**Oryza sativa Os01g0363900 – HASTY**

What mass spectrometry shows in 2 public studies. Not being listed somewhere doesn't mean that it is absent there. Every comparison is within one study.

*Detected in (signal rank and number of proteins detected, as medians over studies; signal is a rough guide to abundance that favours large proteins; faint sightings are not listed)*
• seed; #1500 of 6000 (1 study)
• leaf; #3200 of 7000 (2 studies, 2600 to 3900)

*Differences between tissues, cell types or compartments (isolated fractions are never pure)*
• Oryza sativa | seed vs leaf | 2× higher (n=3)